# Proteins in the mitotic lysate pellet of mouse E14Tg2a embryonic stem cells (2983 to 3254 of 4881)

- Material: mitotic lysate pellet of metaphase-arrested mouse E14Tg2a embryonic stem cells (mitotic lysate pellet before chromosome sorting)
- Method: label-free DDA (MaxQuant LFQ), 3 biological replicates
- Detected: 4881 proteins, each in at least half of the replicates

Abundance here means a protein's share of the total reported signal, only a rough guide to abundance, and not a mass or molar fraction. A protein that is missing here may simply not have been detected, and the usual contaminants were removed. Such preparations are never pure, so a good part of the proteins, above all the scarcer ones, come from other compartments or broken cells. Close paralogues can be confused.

2983. D8Ertd738e – Leydig cell tumor 10 kDa protein homolog	16 ppm
2984. Fto – Alpha-ketoglutarate-dependent dioxygenase FTO	16 ppm, usual location: nucleus and cytoplasm
2985. Zyx – Zyxin	16 ppm, usual location: cytoplasm and cytoskeleton
2986. Camsap1 – Calmodulin-regulated spectrin-associated protein 1	16 ppm, usual location: cytoplasm and cytoskeleton
2987. Mrpl43 – Large ribosomal subunit protein mL43	16 ppm, usual location: mitochondrion
2988. Pde12 – 2',5'-phosphodiesterase 12	16 ppm, usual location: mitochondrion
2989. Ngrn – Neugrin	16 ppm, usual location: nucleus and secreted
2990. Bckdk – Branched-chain alpha-ketoacid dehydrogenase kinase	16 ppm, usual location: mitochondrion
2991. Pmm1 – Phosphomannomutase 1	16 ppm, usual location: cytoplasm
2992. Tsg101 – Tumor susceptibility gene 101 protein	16 ppm, usual location: cytoplasm and early endosome membrane
2993. Pik3r4 – Phosphoinositide 3-kinase regulatory subunit 4	16 ppm, usual location: late endosome and cytoplasmic vesicle
2994. Ttll4 – Tubulin monoglutamylase TTLL4	16 ppm, usual location: cytoplasm and cell projection
2995. Aacs – Acetoacetyl-CoA synthetase	16 ppm, usual location: cytoplasm and cytosol
2996. Ivd – Isovaleryl-CoA dehydrogenase, mitochondrial	16 ppm, usual location: mitochondrion
2997. Dhps – Deoxyhypusine synthase	16 ppm
2998. Ptbp3 – Polypyrimidine tract-binding protein 3	16 ppm
2999. Cntfr – Ciliary neurotrophic factor receptor subunit alpha	15 ppm, usual location: cell membrane
3000. Tollip – Toll-interacting protein	15 ppm, usual location: cytoplasm and endosome
3001. Cenpi – Centromere protein I	15 ppm, usual location: nucleus and chromosome
3002. Cdc23 – Cell division cycle protein 23 homolog	15 ppm
3003. Bdh1 – D-beta-hydroxybutyrate dehydrogenase, mitochondrial	15 ppm, usual location: mitochondrion
3004. Gpt2 – Alanine aminotransferase 2	15 ppm
3005. Ndufaf1 – Complex I intermediate-associated protein 30, mitochondrial	15 ppm, usual location: mitochondrion
3006. Dpysl2 – Dihydropyrimidinase-related protein 2	15 ppm, usual location: cytoplasm and cytosol
3007. Cep63 – Centrosomal protein of 63 kDa	15 ppm, usual location: cytoplasm and cytoskeleton
3008. Exoc1 – Exocyst complex component 1	15 ppm, usual location: midbody and midbody ring
3009. Klc2 – Kinesin light chain 2	15 ppm, usual location: cytoplasm and cytoskeleton
3010. Cdk4 – Cyclin-dependent kinase 4	15 ppm, usual location: cytoplasm and nucleus
3011. Kmt5a – N-lysine methyltransferase KMT5A	15 ppm, usual location: nucleus and chromosome
3012. Arhgap12 – Rho GTPase-activating protein 12	15 ppm
3013. Ndufc2 – NADH dehydrogenase [ubiquinone] 1 subunit C2	15 ppm, usual location: mitochondrion
3014. Tead4 – Transcriptional enhancer factor TEF-3	15 ppm, usual location: nucleus
3015. Ufd1 – Ubiquitin recognition factor in ER-associated degradation protein 1	15 ppm, usual location: nucleus and cytoplasm
3016. Eif4ebp2 – Eukaryotic translation initiation factor 4E-binding protein 2	15 ppm, usual location: cytoplasm and nucleus
3017. Mob1a/Mob1b – MOB kinase activator 1A	15 ppm
3018. Slc12a4 – Solute carrier family 12 member 4	15 ppm, usual location: cell membrane
3019. Trmt6 – tRNA (adenine(58)-N(1))-methyltransferase non-catalytic subunit TRM6	15 ppm, usual location: nucleus
3020. Map2k7 – Dual specificity mitogen-activated protein kinase kinase 7	15 ppm, usual location: nucleus and cytoplasm
3021. Gnas – Guanine nucleotide-binding protein G(s) subunit alpha isoforms short	15 ppm, usual location: cell membrane
3022. Srpk2 – SRSF protein kinase 2	15 ppm, usual location: cytoplasm and nucleus
3023. Dnttip1 – Deoxynucleotidyltransferase terminal-interacting protein 1	15 ppm, usual location: nucleus
3024. Papola – Poly(A) polymerase alpha	15 ppm, usual location: nucleus
3025. Ccdc160 – Coiled-coil domain-containing protein 160	15 ppm
3026. Eif2b4 – Translation initiation factor eIF2B subunit delta	15 ppm, usual location: cytoplasm and cytosol
3027. Adam17 – Disintegrin and metalloproteinase domain-containing protein 17	15 ppm, usual location: cell membrane and secreted
3028. Abr – Active breakpoint cluster region-related protein	15 ppm, usual location: cell projection and dendritic spine
3029. Phf8 – Histone lysine demethylase PHF8	15 ppm, usual location: nucleus and nucleolus
3030. Spcs3 – Signal peptidase complex subunit 3	15 ppm, usual location: endoplasmic reticulum
3031. Uba5 – Ubiquitin-like modifier-activating enzyme 5	15 ppm, usual location: cytoplasm and nucleus
3032. Cdc42bpg – Serine/threonine-protein kinase MRCK gamma	15 ppm, usual location: cytoplasm
3033. Spint1 – Kunitz-type protease inhibitor 1	15 ppm, usual location: secreted and cytoplasm
3034. Asah1 – Acid ceramidase	15 ppm, usual location: lysosome and secreted
3035. Ufc1 – Ubiquitin-fold modifier-conjugating enzyme 1	15 ppm
3036. Pou2f1/Pou2f3/Pou2f2 – POU domain, class 2, transcription factor 1	15 ppm, usual location: nucleus
3037. Dipk2a – Divergent protein kinase domain 2A	15 ppm, usual location: Golgi and cytoplasmic vesicle
3038. Eif1ad – Probable RNA-binding protein EIF1AD	15 ppm, usual location: nucleus
3039. Fabp5 – Fatty acid-binding protein 5	15 ppm, usual location: cytoplasm and nucleus
3040. Osgep – tRNA N6-adenosine threonylcarbamoyltransferase	15 ppm, usual location: cytoplasm and nucleus
3041. Ptpn12 – Tyrosine-protein phosphatase non-receptor type 12	15 ppm, usual location: cytoplasm and cell junction
3042. Atp5mk – ATP synthase F(0) complex subunit k, mitochondrial	15 ppm, detected in 2 of 3, usual location: mitochondrion
3043. Prkra – Interferon-inducible double-stranded RNA-dependent protein kinase activator A	15 ppm, usual location: cytoplasm and perinuclear region
3044. Scly – Selenocysteine lyase	15 ppm, detected in 2 of 3, usual location: cytoplasm and cytosol
3045. Pals2 – Protein PALS2	15 ppm, usual location: membrane
3046. Erbin – Erbin	15 ppm, usual location: cell junction and hemidesmosome
3047. Gprasp2 – G-protein coupled receptor-associated sorting protein 2	15 ppm
3048. Fam111a – Serine protease FAM111A	15 ppm, usual location: nucleus and chromosome
3049. Tinagl1 – Tubulointerstitial nephritis antigen-like	15 ppm, usual location: secreted
3050. Golga4 – Golgin subfamily A member 4	15 ppm, usual location: cytoplasm and Golgi
3051. Rexo4 – RNA exonuclease 4	15 ppm, usual location: nucleus and nucleolus
3052. Copg2 – Coatomer subunit gamma-2	15 ppm, usual location: cytoplasm and cytosol
3053. Ccna2 – Cyclin-A2	15 ppm, usual location: nucleus and cytoplasm
3054. Hgh1 – Protein HGH1 homolog	15 ppm
3055. Ppip5k2 – Inositol hexakisphosphate and diphosphoinositol-pentakisphosphate kinase 2	15 ppm, usual location: cytoplasm and cytosol
3056. Noct – Nocturnin	15 ppm, usual location: cytoplasm and nucleus
3057. Arfgap1 – ADP-ribosylation factor GTPase-activating protein 1	15 ppm, usual location: cytoplasm and Golgi
3058. Dhrs1 – Dehydrogenase/reductase SDR family member 1	15 ppm, usual location: endoplasmic reticulum
3059. Cdca7 – Cell division cycle-associated protein 7	15 ppm, usual location: nucleus and cytoplasm
3060. Carnmt1 – Carnosine N-methyltransferase	15 ppm, usual location: cytoplasm and cytosol
3061. Smad2 – Mothers against decapentaplegic homolog 2	15 ppm, usual location: cytoplasm and nucleus
3062. Nde1 – Nuclear distribution protein nudE homolog 1	15 ppm, usual location: cytoplasm and cytoskeleton
3063. Taf6l – TAF6-like RNA polymerase II p300/CBP-associated factor-associated factor 65 kDa subunit 6L	15 ppm, usual location: nucleus
3064. Ell – RNA polymerase II elongation factor ELL	15 ppm, usual location: nucleus and cajal body
3065. Acad8 – Isobutyryl-CoA dehydrogenase, mitochondrial	15 ppm, usual location: mitochondrion
3066. Ska3 – SKA complex subunit 3	15 ppm, usual location: cytoplasm and cytoskeleton
3067. Smc5 – Structural maintenance of chromosomes protein 5	15 ppm, usual location: nucleus and chromosome
3068. Strn4 – Striatin-4	15 ppm, usual location: cytoplasm and membrane
3069. Ccnt2 – Cyclin-T2	15 ppm, usual location: cytoplasm and perinuclear region
3070. Drosha – Ribonuclease 3	15 ppm, usual location: nucleus and nucleolus
3071. Tnrc6a – Trinucleotide repeat-containing gene 6A protein	15 ppm, usual location: cytoplasm and p-body
3072. Bend3 – BEN domain-containing protein 3	15 ppm, usual location: nucleus and nucleolus
3073. Slc7a6os – Probable RNA polymerase II nuclear localization protein SLC7A6OS	15 ppm, usual location: cytoplasm and nucleus
3074. Exoc3 – Exocyst complex component 3	15 ppm, usual location: cytoplasm and perinuclear region
3075. Unc45a – Protein unc-45 homolog A	15 ppm, usual location: cytoplasm and perinuclear region
3076. Haspin – Serine/threonine-protein kinase haspin	15 ppm, usual location: nucleus and chromosome
3077. Plscr1 – Phospholipid scramblase 1	15 ppm, usual location: cell membrane and nucleus
3078. Tfb1m – Dimethyladenosine transferase 1, mitochondrial	15 ppm, usual location: mitochondrion
3079. Arfgef2 – Brefeldin A-inhibited guanine nucleotide-exchange protein 2	14 ppm, usual location: cytoplasm and membrane
3080. Pqbp1 – Polyglutamine-binding protein 1	14 ppm, usual location: nucleus and cytoplasmic granule
3081. Paip1 – Polyadenylate-binding protein-interacting protein 1	14 ppm, usual location: cytoplasm
3082. Loxl2 – Lysyl oxidase homolog 2	14 ppm, usual location: secreted and extracellular space
3083. Ptgr1 – Prostaglandin reductase 1	14 ppm, usual location: cytoplasm
3084. Stag2 – Cohesin subunit SA-2	14 ppm, usual location: nucleus and chromosome
3085. Pdk3 – [Pyruvate dehydrogenase (acetyl-transferring)] kinase isozyme 3, mitochondrial	14 ppm, usual location: mitochondrion
3086. Tmem43 – Transmembrane protein 43	14 ppm, usual location: endoplasmic reticulum and nucleus
3087. Ilkap – Integrin-linked kinase-associated serine/threonine phosphatase 2C	14 ppm, usual location: cytoplasm
3088. Pcmt1 – Protein-L-isoaspartate(D-aspartate) O-methyltransferase	14 ppm, usual location: cytoplasm and cytosol
3089. Cep72 – Centrosomal protein of 72 kDa	14 ppm, usual location: cytoplasm and cytoskeleton
3090. Tbc1d31 – TBC1 domain family member 31	14 ppm, usual location: cytoplasm and cytoskeleton
3091. Ppwd1 – Peptidylprolyl isomerase domain and WD repeat-containing protein 1	14 ppm, usual location: nucleus
3092. Selenoh – Selenoprotein H	14 ppm
3093. Ppp6c – Serine/threonine-protein phosphatase 6 catalytic subunit	14 ppm, usual location: mitochondrion and cytoplasm
3094. Pwwp3a – PWWP domain-containing DNA repair factor 3A	14 ppm, usual location: nucleus
3095. Vmp1 – Vacuole membrane protein 1	14 ppm, usual location: endoplasmic reticulum and cell membrane
3096. Mrps18b – Small ribosomal subunit protein mS40	14 ppm, usual location: mitochondrion
3097. Cep128 – Centrosomal protein of 128 kDa	14 ppm, usual location: cytoplasm and cytoskeleton
3098. Mrpl21 – Large ribosomal subunit protein bL21m	14 ppm, usual location: mitochondrion
3099. Scyl1 – N-terminal kinase-like protein	14 ppm, usual location: cytoplasm and cytoskeleton
3100. Shq1 – Protein SHQ1 homolog	14 ppm, usual location: cytoplasm and cytosol
3101. Ublcp1 – Ubiquitin-like domain-containing CTD phosphatase 1	14 ppm, usual location: nucleus
3102. Adgrl2 – Adhesion G protein-coupled receptor L2	14 ppm, usual location: postsynaptic cell membrane
3103. Smg8 – Nonsense-mediated mRNA decay factor SMG8	14 ppm
3104. Gipc1 – PDZ domain-containing protein GIPC1	14 ppm, usual location: cytoplasm and membrane
3105. Eif4a2 – Eukaryotic initiation factor 4A-II	14 ppm
3106. Arhgap5 – Rho GTPase-activating protein 5	14 ppm, usual location: cytoplasm and cell membrane
3107. Wdr6 – tRNA (34-2'-O)-methyltransferase regulator WDR6	14 ppm, usual location: cytoplasm
3108. Unc119b – Protein unc-119 homolog B	14 ppm, usual location: cell projection and cilium
3109. Ints9 – Integrator complex subunit 9	14 ppm, usual location: nucleus and cytoplasm
3110. Gemin8 – Gem-associated protein 8	14 ppm, usual location: nucleus and gem
3111. Nudcd1 – NudC domain-containing protein 1	14 ppm, usual location: cytoplasm and nucleus
3112. Tp53bp1 – TP53-binding protein 1	14 ppm, usual location: nucleus and chromosome
3113. Rpusd2 – Pseudouridylate synthase RPUSD2	14 ppm
3114. Rbis – Ribosomal biogenesis factor	14 ppm, usual location: nucleus and nucleolus
3115. Capn5 – Calpain-5	14 ppm
3116. Zfp28 – Zinc finger protein 28	14 ppm, usual location: nucleus
3117. Rtf1 – RNA polymerase-associated protein RTF1 homolog	14 ppm, usual location: nucleus and nucleoplasm
3118. H1-0 – Histone H1.0	14 ppm, usual location: nucleus and chromosome
3119. Kmt2a – Histone-lysine N-methyltransferase 2A	14 ppm, usual location: nucleus
3120. Rheb – GTP-binding protein Rheb	14 ppm, usual location: endomembrane system and lysosome
3121. Pmvk – Phosphomevalonate kinase	14 ppm, usual location: cytoplasm and cytosol
3122. Ccnk – Cyclin-K	14 ppm, usual location: nucleus
3123. Enox1 – Ecto-NOX disulfide-thiol exchanger 1	14 ppm, usual location: cell membrane and secreted
3124. Topbp1 – DNA topoisomerase 2-binding protein 1	14 ppm, usual location: nucleus and chromosome
3125. RO60 – RNA-binding protein Ro60	14 ppm, usual location: cytoplasm
3126. Gk – Glycerol kinase	14 ppm, usual location: mitochondrion and nucleus
3127. Rbm12 – RNA-binding protein 12	14 ppm, usual location: nucleus
3128. Nme7 – Nucleoside diphosphate kinase homolog 7	14 ppm, usual location: cytoplasm and cytoskeleton
3129. Hccs – Holocytochrome c-type synthase	14 ppm, usual location: mitochondrion and membrane
3130. Cdc7 – Cell division cycle 7-related protein kinase	14 ppm, usual location: nucleus
3131. Grk6 – G protein-coupled receptor kinase 6	14 ppm, usual location: membrane
3132. Q3U6N9 – UPF0488 protein C8orf33 homolog	14 ppm
3133. Cdk17 – Cyclin-dependent kinase 17	14 ppm
3134. Topors – E3 ubiquitin-protein ligase Topors	14 ppm, usual location: nucleus and pml body
3135. Zc3hav1 – Zinc finger CCCH-type antiviral protein 1	14 ppm, usual location: cytoplasm and nucleus
3136. Zfand1 – AN1-type zinc finger protein 1	14 ppm, usual location: cytoplasm and stress granule
3137. Ptpn2 – Tyrosine-protein phosphatase non-receptor type 2	14 ppm, usual location: endoplasmic reticulum and nucleus
3138. Pawr – PRKC apoptosis WT1 regulator protein	14 ppm, usual location: cytoplasm and nucleus
3139. Cep250 – Centrosome-associated protein CEP250	14 ppm, usual location: cytoplasm and perinuclear region
3140. Rhbdf2 – Inactive rhomboid protein 2	14 ppm, usual location: endoplasmic reticulum
3141. Pdcd2 – Programmed cell death protein 2	14 ppm, usual location: nucleus
3142. Cep68 – Centrosomal protein of 68 kDa	14 ppm, usual location: cytoplasm and cytoskeleton
3143. Ankfy1 – Rabankyrin-5	14 ppm, usual location: cytoplasm and endosome membrane
3144. Cdca3 – Cell division cycle-associated protein 3	14 ppm, usual location: cytoplasm and cytosol
3145. Chd1l – Chromodomain-helicase-DNA-binding protein 1-like	14 ppm, usual location: nucleus and chromosome
3146. Wasf2 – Actin-binding protein WASF2	14 ppm, usual location: cytoplasm and cytoskeleton
3147. Smarca1 – SWI/SNF-related matrix-associated actin-dependent regulator of chromatin subfamily A member 1	14 ppm, usual location: nucleus
3148. Trip10 – Cdc42-interacting protein 4	14 ppm, usual location: cytoplasm and cytoskeleton
3149. Arf6 – ADP-ribosylation factor 6	14 ppm, usual location: cytoplasm and cytosol
3150. Abracl – Costars family protein ABRACL	14 ppm
3151. Vps36 – Vacuolar protein-sorting-associated protein 36	14 ppm, usual location: cytoplasm and endosome
3152. Zc2hc1a – Zinc finger C2HC domain-containing protein 1A	14 ppm
3153. Ttf2 – Transcription termination factor 2	14 ppm, usual location: cytoplasm and nucleus
3154. Tent2 – Poly(A) RNA polymerase GLD2	14 ppm, usual location: cytoplasm and nucleus
3155. Mrpl24 – Large ribosomal subunit protein uL24m	14 ppm, usual location: mitochondrion
3156. Pygb – Glycogen phosphorylase, brain form	14 ppm
3157. Ncdn – Neurochondrin	14 ppm, usual location: cytoplasm and cytosol
3158. Lancl2 – LanC-like protein 2	14 ppm, usual location: nucleus and cytoplasm
3159. Mest – Mesoderm-specific transcript protein	14 ppm, usual location: endoplasmic reticulum
3160. Sox15 – Transcription factor SOX-15	14 ppm, detected in 2 of 3, usual location: nucleus
3161. Mapre2 – Microtubule-associated protein RP/EB family member 2	14 ppm, usual location: cytoplasm and cytoskeleton
3162. Ntmt1 – N-terminal Xaa-Pro-Lys N-methyltransferase 1	14 ppm, usual location: nucleus
3163. Armt1 – Damage-control phosphatase ARMT1	14 ppm
3164. Ppif – Peptidyl-prolyl cis-trans isomerase F, mitochondrial	14 ppm, usual location: mitochondrion
3165. Vma22 – Vacuolar ATPase assembly protein VMA22	13 ppm, usual location: endosome and lysosome
3166. Dcaf8 – DDB1- and CUL4-associated factor 8	13 ppm, usual location: nucleus and cytoplasm
3167. Rreb1 – Ras-responsive element-binding protein 1	13 ppm, usual location: nucleus
3168. Rbms1/Rbms3 – RNA-binding motif, single-stranded-interacting protein 1	13 ppm, usual location: nucleus
3169. Saal1 – Protein SAAL1	13 ppm, usual location: nucleus
3170. Polr1g – DNA-directed RNA polymerase I subunit RPA34	13 ppm, usual location: nucleus and nucleolus
3171. Katna1 – Katanin p60 ATPase-containing subunit A1	13 ppm, usual location: cytoplasm and midbody
3172. Vps28 – Vacuolar protein sorting-associated protein 28 homolog	13 ppm, usual location: cell membrane and late endosome membrane
3173. Eefsec – Selenocysteine-specific elongation factor	13 ppm, usual location: cytoplasm and nucleus
3174. Ints10 – Integrator complex subunit 10	13 ppm, usual location: nucleus
3175. Tanc1 – Protein TANC1	13 ppm, usual location: postsynaptic density
3176. Pxn – Paxillin	13 ppm, usual location: cytoplasm and cytoskeleton
3177. Ntpcr – Cancer-related nucleoside-triphosphatase homolog	13 ppm
3178. Spin1 – Spindlin-1	13 ppm, usual location: nucleus and cytoplasm
3179. Tnrc6b – Trinucleotide repeat-containing gene 6B protein	13 ppm, usual location: cytoplasm and p-body
3180. Dhrs4 – Dehydrogenase/reductase SDR family member 4	13 ppm, usual location: peroxisome
3181. Abcg2 – Broad substrate specificity ATP-binding cassette transporter ABCG2	13 ppm, usual location: cell membrane and apical cell membrane
3182. Cog3 – Conserved oligomeric Golgi complex subunit 3	13 ppm, usual location: Golgi
3183. Skic8 – Superkiller complex protein 8	13 ppm, usual location: nucleus and cytoplasm
3184. Cstf1 – Cleavage stimulation factor subunit 1	13 ppm, usual location: nucleus
3185. Commd8 – COMM domain-containing protein 8	13 ppm, usual location: cytoplasm and nucleus
3186. Maip1 – m-AAA protease-interacting protein 1, mitochondrial	13 ppm, usual location: mitochondrion
3187. Tst – Thiosulfate sulfurtransferase	13 ppm, usual location: mitochondrion
3188. Mkrn2 – E3 ubiquitin-protein ligase makorin-2	13 ppm, usual location: cytoplasm and nucleus
3189. Cavin1 – Caveolae-associated protein 1	13 ppm, usual location: membrane and caveola
3190. Cog4 – Conserved oligomeric Golgi complex subunit 4	13 ppm, usual location: cytoplasm and cytosol
3191. Cep162 – Centrosomal protein of 162 kDa	13 ppm, usual location: cytoplasm and cytoskeleton
3192. Naa16 – N-alpha-acetyltransferase 16, NatA auxiliary subunit	13 ppm
3193. Emc10 – ER membrane protein complex subunit 10	13 ppm, detected in 2 of 3, usual location: secreted and endoplasmic reticulum
3194. N4bp2l2 – NEDD4-binding protein 2-like 2	13 ppm
3195. Vps18 – Vacuolar protein sorting-associated protein 18 homolog	13 ppm, usual location: late endosome membrane and lysosome
3196. Cnnm2 – Metal transporter CNNM2	13 ppm, usual location: cell membrane
3197. Napg – Gamma-soluble NSF attachment protein	13 ppm, usual location: membrane and Golgi
3198. Vipas39 – Spermatogenesis-defective protein 39 homolog	13 ppm, usual location: cytoplasm and cytoplasmic vesicle
3199. Kdm5c – Lysine-specific demethylase 5C	13 ppm, usual location: nucleus
3200. Obsl1 – Obscurin-like protein 1	13 ppm, usual location: cytoplasm and perinuclear region
3201. Timm23 – Mitochondrial import inner membrane translocase subunit Tim23	13 ppm, usual location: mitochondrion
3202. Ino80c – INO80 complex subunit C	13 ppm, usual location: nucleus
3203. Rpusd4 – Pseudouridylate synthase RPUSD4, mitochondrial	13 ppm, usual location: mitochondrion and nucleus
3204. Znf652 – Zinc finger protein 652	13 ppm, usual location: nucleus
3205. Vta1 – Vacuolar protein sorting-associated protein VTA1 homolog	13 ppm, usual location: cytoplasm and endosome membrane
3206. Pcolce – Procollagen C-endopeptidase enhancer 1	13 ppm, usual location: secreted
3207. Tor2a – Torsin-2A	13 ppm, usual location: endoplasmic reticulum
3208. Htatsf1 – 17S U2 SnRNP complex component HTATSF1	13 ppm, usual location: nucleus and chromosome
3209. Pigs – GPI-anchor transamidase component PIGS	13 ppm, usual location: endoplasmic reticulum
3210. Paip2 – Polyadenylate-binding protein-interacting protein 2	13 ppm, usual location: cytoplasm
3211. Eno3 – Beta-enolase	13 ppm, usual location: cytoplasm
3212. Nudt9 – ADP-ribose pyrophosphatase, mitochondrial	13 ppm, usual location: mitochondrion
3213. Hddc2 – 5'-deoxynucleotidase HDDC2	13 ppm
3214. Zfp82/Zfp14 – Zinc finger protein 82	13 ppm, usual location: nucleus
3215. Setd3 – Actin-histidine N-methyltransferase	13 ppm, usual location: cytoplasm and nucleus
3216. Ndufaf7 – Protein arginine methyltransferase NDUFAF7, mitochondrial	13 ppm, usual location: mitochondrion
3217. Acsl4 – Long-chain-fatty-acid--CoA ligase 4	13 ppm, usual location: mitochondrion and peroxisome
3218. Chaf1a – Chromatin assembly factor 1 subunit A	13 ppm, usual location: nucleus
3219. Kgd4 – Alpha-ketoglutarate dehydrogenase component 4	13 ppm, usual location: mitochondrion
3220. Minpp1 – Multiple inositol polyphosphate phosphatase 1	13 ppm, usual location: endoplasmic reticulum and secreted
3221. Znf330 – Zinc finger protein 330	13 ppm, usual location: nucleus and nucleolus
3222. Trpm7 – Transient receptor potential cation channel subfamily M member 7	13 ppm, usual location: cell membrane and cytoplasmic vesicle membrane
3223. Thoc6 – THO complex subunit 6 homolog	13 ppm, usual location: nucleus
3224. Cpox – Oxygen-dependent coproporphyrinogen-III oxidase, mitochondrial	13 ppm, usual location: mitochondrion
3225. Prkdc – DNA-dependent protein kinase catalytic subunit	13 ppm, usual location: nucleus and nucleolus
3226. Gpr107 – Protein GPR107	13 ppm, usual location: cell membrane and Golgi
3227. Abcb7 – Iron-sulfur clusters transporter ABCB7, mitochondrial	13 ppm, usual location: mitochondrion
3228. Kdm4c – Lysine-specific demethylase 4C	13 ppm, usual location: nucleus
3229. Bcap29 – B-cell receptor-associated protein 29	13 ppm, usual location: endoplasmic reticulum
3230. Snx1 – Sorting nexin-1	13 ppm, usual location: endosome membrane and Golgi
3231. Mrpl53 – Large ribosomal subunit protein mL53	13 ppm, usual location: mitochondrion
3232. Mettl3 – N(6)-adenosine-methyltransferase catalytic subunit METTL3	13 ppm, usual location: nucleus and cytoplasm
3233. Appl1 – DCC-interacting protein 13-alpha	13 ppm, usual location: early endosome membrane and nucleus
3234. Rida – 2-iminobutanoate/2-iminopropanoate deaminase	13 ppm, usual location: cytoplasm and nucleus
3235. Haus4 – HAUS augmin-like complex subunit 4	13 ppm, usual location: cytoplasm and cytoskeleton
3236. Lamp2 – Lysosome-associated membrane glycoprotein 2	13 ppm, usual location: lysosome and endosome membrane
3237. Frs2 – Fibroblast growth factor receptor substrate 2	13 ppm, usual location: membrane
3238. Mrpl45 – Large ribosomal subunit protein mL45	13 ppm, usual location: mitochondrion
3239. Sco2 – Protein SCO2 homolog, mitochondrial	13 ppm, usual location: mitochondrion
3240. Pbk – Lymphokine-activated killer T-cell-originated protein kinase	13 ppm
3241. Tor1aip2 – Torsin-1A-interacting protein 2	13 ppm, usual location: endoplasmic reticulum and nucleus
3242. Ctdspl2 – CTD small phosphatase-like protein 2	13 ppm
3243. Mrpl9 – Large ribosomal subunit protein bL9m	13 ppm, usual location: mitochondrion
3244. Sin3b – Paired amphipathic helix protein Sin3b	13 ppm, usual location: nucleus
3245. Mast2 – Microtubule-associated serine/threonine-protein kinase 2	13 ppm, usual location: membrane and cytoplasm
3246. Recql4 – ATP-dependent DNA helicase Q4	13 ppm, usual location: cytoplasm and nucleus
3247. Ccz1 – Vacuolar fusion protein CCZ1 homolog	13 ppm, usual location: lysosome
3248. Eloa – Elongin-A	13 ppm, usual location: nucleus
3249. Fnbp1l – Formin-binding protein 1-like	13 ppm, usual location: cytoplasm and cytoskeleton
3250. Ehd3 – EH domain-containing protein 3	13 ppm, usual location: recycling endosome membrane and cell membrane
3251. Timm29 – Mitochondrial import inner membrane translocase subunit Tim29	13 ppm, usual location: mitochondrion
3252. Rbfox2 – RNA binding protein fox-1 homolog 2	13 ppm, usual location: nucleus and cytoplasm
3253. Ogfr – Opioid growth factor receptor	13 ppm, usual location: cytoplasm and nucleus
3254. Aggf1 – Angiogenic factor with G patch and FHA domains 1	13 ppm, usual location: cytoplasm and secreted